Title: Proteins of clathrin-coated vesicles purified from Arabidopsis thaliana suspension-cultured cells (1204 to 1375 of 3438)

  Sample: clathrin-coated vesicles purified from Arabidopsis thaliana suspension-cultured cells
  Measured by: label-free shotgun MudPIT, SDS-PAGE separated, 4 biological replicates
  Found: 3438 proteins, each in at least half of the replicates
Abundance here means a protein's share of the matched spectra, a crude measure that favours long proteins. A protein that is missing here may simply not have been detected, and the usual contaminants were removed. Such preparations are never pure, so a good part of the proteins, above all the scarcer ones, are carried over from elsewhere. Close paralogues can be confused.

1204. GLABROUS1 enhancer-binding protein-like (GEBPL) [Q9SB42] | 92 ppm, detected in 2 of 4, annotated in: nucleus
1205. Twinkle homolog protein, chloroplastic/mitochondrial (At1g30680) [B5X582] | 92 ppm, detected in 2 of 4, annotated in: plastid and chloroplast
1206. Ribosome biogenesis protein BRX1 homolog 2 (BRIX1-2) [Q9C928] | 92 ppm, detected in 2 of 4, annotated in: nucleus and nucleolus
1207. WPP domain-associated protein (WAP) [O64584] | 92 ppm, detected in 2 of 4, annotated in: Golgi and cytoplasm
1208. DNA replication licensing factor MCM4 (MCM4) [Q0WVF5] | 92 ppm, detected in 2 of 4, annotated in: nucleus
1209. DEAD-box ATP-dependent RNA helicase 12 (RH12) [Q9M2E0] | 92 ppm, detected in 2 of 4, annotated in: cytoplasm and p-body
1210. ATP-dependent DNA helicase 2 subunit KU80 (KU80) [Q9FQ09] | 92 ppm, detected in 2 of 4, annotated in: nucleus and cytoplasm
1211. Ubiquitin carboxyl-terminal hydrolase 6 (UBP6) [Q949Y0] | 92 ppm, detected in 2 of 4
1212. Protein CHROMATIN REMODELING 24 (CHR24) [Q8W103] | 92 ppm, detected in 2 of 4, annotated in: nucleus
1213. Protein CTR9 homolog (VIP6) [B5X0I6] | 92 ppm, detected in 2 of 4, annotated in: nucleus
1214. Small ribosomal subunit protein uS4m (RPS4) [Q31708] | 92 ppm, detected in 2 of 4, annotated in: mitochondrion
1215. DNA ligase 1 (LIG1) [Q42572] | 92 ppm, detected in 3 of 4, annotated in: mitochondrion and nucleus
1216. Mitogen-activated protein kinase 11 (MPK11/MPK4) [Q9LMM5] | 92 ppm, detected in 3 of 4
1217. Rac-like GTP-binding protein ARAC1 (ARAC1) [Q38902] | 92 ppm, annotated in: cytoplasm and membrane
1218. S-formylglutathione hydrolase (SFGH) [Q8LAS8] | 92 ppm
1219. Small ribosomal subunit protein uS15y (RPS13B) [P59224] | 92 ppm, detected in 3 of 4
1220. Serine/arginine-rich SC35-like splicing factor SCL30A (SCL30A) [Q9LHP2] | 91 ppm, detected in 3 of 4, annotated in: nucleus
1221. Nuclear pore complex protein NUP155 (NUP155) [F4HXV6] | 91 ppm, detected in 3 of 4, annotated in: nucleus and nuclear pore complex
1222. Sucrose nonfermenting 4-like protein (SNF4) [Q944A6] | 90 ppm, detected in 3 of 4, annotated in: nucleus and cytoplasm
1223. Protein kinase superfamily protein (At2g32850) [AT2G32850] | 90 ppm, detected in 3 of 4
1224. unknown protein (At3g12590) [AT3G12590] | 90 ppm, detected in 3 of 4
1225. Transmembrane 9 superfamily member 11 (TMN11) [Q9FYQ8] | 90 ppm, detected in 3 of 4, annotated in: endosome membrane and Golgi
1226. Putative clathrin assembly protein At4g25940 (At4g25940) [Q8VYT2] | 90 ppm, detected in 3 of 4, annotated in: membrane and clathrin-coated pit
1227. FUNCTIONS IN: molecular_function unknown (At3g54290) [AT3G54290] | 90 ppm, detected in 3 of 4
1228. Chaperonin CPN60, mitochondrial (CPN60) [P29197] | 90 ppm, detected in 3 of 4, annotated in: mitochondrion
1229. Ferric reduction oxidase 8, mitochondrial (FRO8) [Q8VY13] | 90 ppm, detected in 3 of 4, annotated in: mitochondrion
1230. U-box domain-containing protein 4 (PUB4) [O22193] | 90 ppm, detected in 2 of 4
1231. Cysteine proteinase RD21A (RD21A) [P43297] | 90 ppm, detected in 2 of 4, annotated in: vacuole and Golgi
1232. Pentatricopeptide repeat-containing protein At2g15690, mitochondrial (PCMP-H66) [Q9ZQE5] | 90 ppm, detected in 2 of 4, annotated in: mitochondrion
1233. transducin family protein / WD-40 repeat family protein (At3g21540) [AT3G21540] | 90 ppm, detected in 2 of 4
1234. DEAD-box ATP-dependent RNA helicase 26 (RH26) [Q9FNM7] | 90 ppm, detected in 2 of 4
1235. Putative glycerol-3-phosphate transporter 4 (At4g17550) [O23596] | 90 ppm, detected in 2 of 4, annotated in: membrane
1236. Embryo-specific protein ATS3B (ATS3B) [Q6NPM5] | 90 ppm, detected in 3 of 4, annotated in: secreted
1237. DENN domain and WD repeat-containing protein SCD1 (SCD1) [Q8RXA7] | 89 ppm, detected in 3 of 4, annotated in: cell membrane and cytoplasmic vesicle
1238. Acetylglutamate kinase, chloroplastic (NAGK) [Q9SCL7] | 88 ppm, detected in 3 of 4, annotated in: plastid and chloroplast
1239. FUNCTIONS IN: molecular_function unknown (AT2G40316.1) | 87 ppm, detected in 3 of 4
1240. PLAC8 family protein (At1g11380) [AT1G11380] | 87 ppm, detected in 3 of 4
1241. Proteasome subunit alpha type-7-A (PAD1) [P30186] | 87 ppm, detected in 3 of 4, annotated in: cytoplasm and nucleus
1242. V-type proton ATPase subunit G2 (VHA-G2) [O82629] | 86 ppm, detected in 3 of 4, annotated in: vacuole
1243. Gamma-tubulin complex component 2 (GCP2) [Q9C5H9] | 86 ppm, detected in 2 of 4, annotated in: cytoplasm and cytoskeleton
1244. Vacuolar protein sorting-associated protein 9A (VPS9A) [Q9LT31] | 86 ppm, detected in 2 of 4
1245. Patellin-3 (PATL3) [Q56Z59] | 86 ppm, detected in 2 of 4, annotated in: membrane and cytoplasm
1246. Phospholipid-transporting ATPase 1 (ALA1) [P98204] | 86 ppm, detected in 2 of 4, annotated in: endoplasmic reticulum and cell membrane
1247. Enhancer of mRNA-decapping protein 4 (VCS) [Q9LTT8] | 86 ppm, detected in 2 of 4, annotated in: cytoplasm and p-body
1248. RNA-binding motif protein 25 (RBM25) [Q8VY15] | 86 ppm, detected in 2 of 4, annotated in: nucleus
1249. Protein PLASTID TRANSCRIPTIONALLY ACTIVE 10 (PTAC10) [F4JF21] | 86 ppm, detected in 2 of 4, annotated in: plastid and chloroplast
1250. Protein HEAT INTOLERANT 4 (HIT4) [A2RVJ8] | 86 ppm, detected in 2 of 4, annotated in: nucleus and nucleolus
1251. Probable xyloglucan endotransglucosylase/hydrolase protein 27 (XTH27) [Q8LDS2] | 86 ppm, annotated in: secreted and cell wall
1252. Protein NRT1/ PTR FAMILY 4.6 (NPF4.6) [Q8H157] | 86 ppm, detected in 3 of 4, annotated in: cell membrane
1253. Non-specific lipid transfer protein GPI-anchored 12 (LTPG12) [Q9ZVC7] | 86 ppm, annotated in: cell membrane
1254. Cyclin-dependent kinase A-1 (CDKA-1) [P24100] | 86 ppm, annotated in: cytoplasm and nucleus
1255. Non-specific phospholipase C3 (NPC3) [Q9SRQ6] | 86 ppm, detected in 3 of 4
1256. Large ribosomal subunit protein eL36x (RPL36C) [Q9LZ57] | 85 ppm, detected in 2 of 4
1257. 14-3-3-like protein G-BOX factor 14 kappa (GRF8) [P48348] | 85 ppm, annotated in: nucleus and cytoplasm
1258. Peptidyl-prolyl cis-trans isomerase CYP19-2 (CYP19-2/CYP18-3) [Q9SKQ0] | 85 ppm, detected in 3 of 4, annotated in: cytoplasm
1259. Probable serine/threonine-protein kinase At1g01540 (At1g01540) [Q3EDL4] | 85 ppm, detected in 2 of 4, annotated in: membrane
1260. Protein STRUBBELIG-RECEPTOR FAMILY 3 (SRF3) [Q6R2K3] | 85 ppm, detected in 2 of 4, annotated in: membrane
1261. Protein KINESIN LIGHT CHAIN-RELATED 1 (KLCR1) [O81629] | 85 ppm, detected in 2 of 4, annotated in: cytoplasm and cytoskeleton
1262. Pectinesterase/pectinesterase inhibitor 18 (PME18) [Q1JPL7] | 85 ppm, detected in 2 of 4, annotated in: secreted and cell wall
1263. Probable phosphoglucomutase, cytoplasmic 1 (At1g23190) [O49299] | 85 ppm, detected in 2 of 4, annotated in: cytoplasm
1264. DEAD-box ATP-dependent RNA helicase 21 (RH21) [P93008] | 85 ppm, detected in 2 of 4, annotated in: cytoplasm and nucleus
1265. Outer envelope protein 64, chloroplastic (OEP64) [Q9LVH5] | 85 ppm, detected in 2 of 4, annotated in: plastid and chloroplast
1266. Receptor protein kinase-like protein At4g34220 (At4g34220) [Q94C77] | 85 ppm, detected in 2 of 4, annotated in: membrane
1267. Probable leucine-rich repeat receptor-like serine/threonine-protein kinase At3g14840 (LRR-RLK) [C0LGN2] | 85 ppm, detected in 2 of 4, annotated in: cell membrane
1268. Serine/arginine-rich splicing factor RS41 (RS41) [P92966] | 85 ppm, detected in 2 of 4, annotated in: nucleus
1269. RHOMBOID-like protein 2 (RBL2) [Q9CAN1] | 85 ppm, detected in 3 of 4, annotated in: Golgi
1270. Small nuclear ribonucleoprotein SmD3b (SMD3B) [Q9LM92] | 85 ppm, detected in 3 of 4, annotated in: cytoplasm and cytosol
1271. Thioredoxin H9 (TRX9) [Q9C9Y6] | 84 ppm, detected in 3 of 4, annotated in: cell membrane
1272. unknown protein (AT5G16660.1) | 84 ppm, detected in 3 of 4
1273. DNA-directed RNA polymerases II and IV subunit 5A (NRPB5A) [O81098] | 84 ppm, detected in 3 of 4, annotated in: nucleus
1274. Alba DNA/RNA-binding protein (At3g07030) [AT3G07030] | 84 ppm, detected in 3 of 4
1275. Protein kinase superfamily protein (At3g26700) [AT3G26700] | 84 ppm, detected in 3 of 4
1276. Glutamyl-tRNA(Gln) amidotransferase subunit A, chloroplastic/mitochondrial (GATA) [Q9LI77] | 83 ppm, detected in 3 of 4, annotated in: mitochondrion and plastid
1277. Dehydrin ERD14 (ERD14) [P42763] | 83 ppm, detected in 3 of 4
1278. Large ribosomal subunit protein eL33y (RPL35AC) [Q9C912] | 83 ppm, detected in 3 of 4
1279. Short-chain dehydrogenase/reductase 2b (SDR2b) [Q9ZUH5] | 82 ppm
1280. Glutathione S-transferase F10 (GSTF10) [P42761] | 82 ppm, detected in 3 of 4, annotated in: cytoplasm and cytosol
1281. INVOLVED IN: protein processing (At3g44330) [AT3G44330] | 82 ppm, detected in 3 of 4
1282. Protein FATTY ACID EXPORT 2, chloroplastic (FAX2) [Q94A32] | 82 ppm, annotated in: plastid and chloroplast
1283. Large ribosomal subunit protein eL37y (RPL37B/RPL37C) [Q43292] | 81 ppm, detected in 3 of 4
1284. Histone H3.1 (HTR2/HTR4) [P59226] | 81 ppm, detected in 3 of 4, annotated in: nucleus and chromosome
1285. DEAD-box ATP-dependent RNA helicase 14 (RH14/RH46) [Q8H136] | 81 ppm, detected in 3 of 4, annotated in: nucleus
1286. RNA-binding (RRM/RBD/RNP motifs) family protein (At2g18510) [AT2G18510] | 81 ppm, detected in 3 of 4
1287. Small nuclear ribonucleoprotein family protein (At3g11500) [AT3G11500] | 81 ppm, detected in 3 of 4
1288. Probable ATP-dependent DNA helicase CHR12 (CHR12) [F4J9M5] | 81 ppm, detected in 3 of 4, annotated in: nucleus
1289. Eukaryotic aspartyl protease family protein (AT5G22850.1) | 80 ppm, detected in 3 of 4
1290. Protein WHAT'S THIS FACTOR 1 homolog, chloroplastic (At4g01037) [A0MFS5] | 80 ppm, detected in 2 of 4, annotated in: plastid and chloroplast
1291. Probable methyltransferase PMT5 (At2g03480) [Q3EC77] | 80 ppm, detected in 2 of 4, annotated in: endoplasmic reticulum
1292. DnaJ homolog subfamily C GRV2 (GRV2) [F4IVL6] | 80 ppm, detected in 2 of 4, annotated in: endosome membrane
1293. Uncharacterized protein At5g11700 (At5g11700) [AT5G11700] | 80 ppm, detected in 2 of 4
1294. RHOMBOID-like protein 3 (RBL3) [Q9LYP1] | 80 ppm, detected in 2 of 4, annotated in: Golgi
1295. Nucleic acid-binding, OB-fold-like protein (AT1G49400.1) | 80 ppm, detected in 3 of 4
1296. AT3G05090.1 | 80 ppm, detected in 2 of 4
1297. Vesicle-associated membrane protein 711 (VAMP711) [O49377] | 80 ppm, detected in 2 of 4, annotated in: vacuole and prevacuolar compartment membrane
1298. Probable DNA primase large subunit (At1g67320) [Q84WJ2] | 80 ppm, detected in 2 of 4
1299. Large ribosomal subunit protein eL13x (RPL13D) [Q9FF90] | 80 ppm, detected in 2 of 4
1300. Small ribosomal subunit protein eS26y (RPS26A) [P49206] | 80 ppm, detected in 2 of 4
1301. FUNCTIONS IN: molecular_function unknown (At4g28200) [AT4G28200] | 80 ppm, detected in 2 of 4
1302. RNA-binding (RRM/RBD/RNP motifs) family protein (AT5G40490.1) | 80 ppm, detected in 2 of 4
1303. Calnexin homolog 1 (CNX1) [P29402] | 80 ppm, detected in 2 of 4, annotated in: endoplasmic reticulum
1304. Phosphoglycerate kinase 1, chloroplastic (PGK1) [Q9LD57] | 80 ppm, detected in 2 of 4, annotated in: plastid and chloroplast
1305. FACT complex subunit SPT16 (SPT16) [O82491] | 80 ppm, detected in 2 of 4, annotated in: nucleus and chromosome
1306. Zinc finger BED domain-containing protein DAYSLEEPER (HAT) [Q9M2N5] | 80 ppm, detected in 2 of 4, annotated in: nucleus
1307. Small ribosomal subunit protein uS14z/uS14y/uS14x (RPS29A) [Q680P8] | 80 ppm, detected in 2 of 4
1308. Protein kinase family protein (AT3G13670.1) | 80 ppm, detected in 2 of 4
1309. CTP synthase family protein (AT3G12670.1) | 80 ppm, detected in 2 of 4
1310. 26S proteasome regulatory subunit 8 homolog B (RPT6B) [Q94BQ2] | 80 ppm, detected in 2 of 4, annotated in: cytoplasm and nucleus
1311. Protein of unknown function (DUF300) (At3g05940) [AT3G05940] | 80 ppm, detected in 2 of 4
1312. Ethylene receptor 1 (ETR1) [P49333] | 80 ppm, detected in 2 of 4, annotated in: endoplasmic reticulum
1313. Protein of unknown function (DUF668) (At5g04550) [AT5G04550] | 80 ppm, detected in 2 of 4
1314. UTP--glucose-1-phosphate uridylyltransferase 2 (UGP2/UGP1) [Q9M9P3] | 79 ppm, annotated in: cytoplasm
1315. Alcohol dehydrogenase class-3 (ADH2) [Q96533] | 79 ppm, detected in 3 of 4, annotated in: cytoplasm
1316. E3 ubiquitin-protein ligase RING1-like (At3g19950) [Q8LPN7] | 79 ppm
1317. Leucine-rich repeat protein 1 (LRR1) [Q9FPJ5] | 79 ppm
1318. UDP-glucuronic acid decarboxylase 5 (UXS5/UXS3) [Q9SN95] | 79 ppm, annotated in: cytoplasm
1319. Small ribosomal subunit protein eS27w (RPS27D) [Q8L953] | 79 ppm, detected in 3 of 4
1320. ADP,ATP carrier protein 1, mitochondrial (AAC1) [P31167] | 79 ppm, detected in 3 of 4, annotated in: mitochondrion
1321. Splicing factor 3B subunit 6-like protein (At5g12190) [Q9FMP4] | 78 ppm, detected in 3 of 4, annotated in: nucleus
1322. PTI1-like tyrosine-protein kinase At3g15890 (At3g15890) [Q9LSC2] | 78 ppm, detected in 3 of 4
1323. Enoyl reductase (ER) domain-containing protein (At4g21580) [AT4G21580] | 78 ppm, detected in 3 of 4
1324. DeSI-like protein At4g17486 (At4g17486) [Q93VG8] | 76 ppm, detected in 3 of 4
1325. Large ribosomal subunit protein uL16x (RPL10C) [Q93W22] | 76 ppm, detected in 3 of 4
1326. Large ribosomal subunit protein eL20x (RPL18AC) [Q9LUD4] | 76 ppm, detected in 3 of 4
1327. L-ascorbate peroxidase 3 (APX3) [Q42564] | 76 ppm, annotated in: peroxisome and glyoxysome membrane
1328. Ras-related protein RABA1b (RABA1B) [Q39222] | 76 ppm, annotated in: cell membrane
1329. Probable calcium-binding protein CML35 (CML35) [P30188] | 76 ppm
1330. Probable protein phosphatase 2C 12 (At1g47380) [Q9FX08] | 76 ppm
1331. Protein STRICTOSIDINE SYNTHASE-LIKE 10 (SSL10) [Q4V3D9] | 75 ppm, detected in 2 of 4, annotated in: vacuole
1332. Vacuolar protein sorting 55 (VPS55) family protein (AT3G11530) | 75 ppm, detected in 2 of 4
1333. Chloride channel protein CLC-c (CLC-C) [Q96282] | 75 ppm, detected in 2 of 4, annotated in: membrane
1334. Protein NSP-INTERACTING KINASE 1 (NIK1) [Q9LFS4] | 75 ppm, detected in 2 of 4, annotated in: cell membrane
1335. Sucrose transport protein SUC5 (SUC5) [Q9C8X2] | 75 ppm, detected in 2 of 4, annotated in: cell membrane
1336. Protein NRT1/ PTR FAMILY 2.10 (NPF2.10) [Q944G5] | 75 ppm, detected in 2 of 4, annotated in: cell membrane
1337. Small ribosomal subunit protein eS17w (RPS17D) [Q9LZ17] | 75 ppm, detected in 2 of 4
1338. LRR receptor-like serine/threonine-protein kinase GHR1 (GHR1) [C0LGQ9] | 75 ppm, detected in 2 of 4, annotated in: cell membrane
1339. Microtubule-associated protein 70-3 (MAP70.3) [Q9ZUA3] | 75 ppm, detected in 2 of 4, annotated in: cytoplasm and cytoskeleton
1340. Protein GAMETOPHYTE DEFECTIVE 1 (GAF1) [F4JXF1] | 75 ppm, detected in 2 of 4, annotated in: nucleus and nucleolus
1341. Probable calcium-binding protein CML13 (CML13) [Q94AZ4] | 75 ppm, detected in 3 of 4
1342. Small ribosomal subunit protein uS13m (RPS13) [Q9CA19] | 74 ppm, detected in 3 of 4, annotated in: mitochondrion
1343. Glucan endo-1,3-beta-glucosidase 4 (At3g13560) [Q94CD8] | 73 ppm, detected in 2 of 4, annotated in: cell membrane
1344. H/ACA ribonucleoprotein complex subunit 2-like protein (At5g08180) [Q9LEY9] | 73 ppm, detected in 2 of 4, annotated in: nucleus and nucleolus
1345. Protein of unknown function (DUF1295) (At1g18180) [AT1G18180] | 73 ppm, detected in 2 of 4
1346. Pentatricopeptide repeat-containing protein At3g49240, mitochondrial (EMB1796) [Q9M3A8] | 73 ppm, detected in 2 of 4, annotated in: mitochondrion
1347. Leucine-rich repeat protein kinase family protein (AT5G62710.1) | 73 ppm, detected in 2 of 4
1348. LOCATED IN: cellular_component unknown (At5g66420) [AT5G66420] | 73 ppm, detected in 2 of 4
1349. Probable histone H2A.2 (At3g20670) [Q9LHQ5] | 73 ppm, detected in 2 of 4, annotated in: nucleus and chromosome
1350. Transducin/WD40 repeat-like superfamily protein (At2g18900) [AT2G18900] | 73 ppm, detected in 2 of 4
1351. Protein of unknown function (DUF1191) (At4g23720) [AT4G23720] | 73 ppm, detected in 2 of 4
1352. Protein DETOXIFICATION 33 (DTX33) [Q9SX83] | 73 ppm, detected in 2 of 4, annotated in: membrane
1353. DEK domain-containing chromatin-associated protein 4 (DEK4) [F4K4Y5] | 73 ppm, detected in 2 of 4, annotated in: nucleus and nucleolus
1354. Vacuolar-sorting receptor 7 (VSR7) [Q8L7E3] | 73 ppm, detected in 2 of 4, annotated in: Golgi
1355. DNA replication licensing factor MCM6 (MCM6) [F4KAB8] | 73 ppm, detected in 2 of 4, annotated in: nucleus
1356. unknown protein (At5g13560) [AT5G13560] | 73 ppm, detected in 2 of 4
1357. tRNA (guanine(26)-N(2))-dimethyltransferase 1 (At5g15810) [Q9LFU5] | 73 ppm, detected in 2 of 4
1358. Chaperonin 60 subunit alpha 1, chloroplastic (CPN60A1) [P21238] | 73 ppm, detected in 2 of 4, annotated in: plastid and chloroplast
1359. Synaptotagmin-1 (SYT1) [Q9SKR2] | 73 ppm, detected in 2 of 4, annotated in: cell membrane and endosome membrane
1360. Long chain acyl-CoA synthetase 9, chloroplastic (LACS9) [Q9CAP8] | 73 ppm, detected in 2 of 4, annotated in: plastid and chloroplast
1361. Acetyl-CoA carboxylase 2 (ACC2) [F4I1L3] | 73 ppm, detected in 2 of 4, annotated in: cytoplasm and cytosol
1362. BURP domain protein USPL1 (USPL1) [Q9XI99] | 73 ppm, annotated in: protein storage vacuole and Golgi
1363. Protein NUCLEAR FUSION DEFECTIVE 2 (NFD2) [Q9FYL8] | 73 ppm, detected in 3 of 4
1364. glycine-rich protein (AT3G04640) | 73 ppm, detected in 3 of 4
1365. xylem bark cysteine peptidase 3 (AT1G09850.1) | 73 ppm, detected in 3 of 4
1366. TOM1-like protein 1 (TOL1) [Q9LFL3] | 73 ppm, detected in 3 of 4, annotated in: membrane
1367. Nucleoside diphosphate kinase III, chloroplastic/mitochondrial (NDPK3) [O49203] | 72 ppm, detected in 3 of 4, annotated in: plastid and chloroplast
1368. Chaperone protein dnaJ GFA2, mitochondrial (GFA2) [Q8GWW8] | 72 ppm, detected in 3 of 4, annotated in: mitochondrion
1369. Phragmoplastin DRP1C (DRP1C) [Q8LF21] | 72 ppm, detected in 3 of 4, annotated in: cytoplasm and cytoskeleton
1370. Tubulin alpha-1 chain (TUBA1) [P11139] | 72 ppm, detected in 3 of 4, annotated in: cytoplasm and cytoskeleton
1371. Protein TRANSPARENT TESTA GLABRA 1 (TTG1) [Q9XGN1] | 72 ppm, detected in 3 of 4, annotated in: cytoplasm
1372. Phosphoinositide phospholipase C 1 (PLC1) [Q39032] | 72 ppm, detected in 3 of 4, annotated in: cell membrane
1373. Serine/threonine-protein kinase BSK3 (BSK3) [Q8W4L3] | 72 ppm, annotated in: cell membrane
1374. Large ribosomal subunit protein uL13w (RPL13AD) [Q9FKC0] | 72 ppm
1375. Diacylglycerol kinase 5 (DGK5) [Q9C5E5] | 71 ppm, detected in 3 of 4